Bordetella pertussis thrS, Threonine--tRNA ligase

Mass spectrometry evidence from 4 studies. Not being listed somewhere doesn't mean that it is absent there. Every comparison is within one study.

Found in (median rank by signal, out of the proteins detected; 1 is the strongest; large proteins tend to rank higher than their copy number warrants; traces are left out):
* cultured cells	rank 360 of 1500 (4 studies, 240 to 880)

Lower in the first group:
* Bordetella pertussis Tohama I cultured in Steiner-Scholte medium; iron-depleted vs iron-replete medium, wild type: 3.9-fold (n=4)
* Bordetella pertussis Tohama I cultured in Steiner-Scholte medium; iron-depleted vs iron-replete medium, hfq mutant: 3-fold (n=4)
* Bordetella pertussis Tohama I bacterial cells grown in Stainer-Scholte medium; JN1 rplN 5'-UTR mutant vs wild type: 2.1-fold (n=3)
* TCA-precipitated culture supernatant of Bordetella pertussis Tohama I grown in Stainer-Scholte medium; JN1 rplN 5'-UTR mutant vs wild type: 1.9-fold (n=3)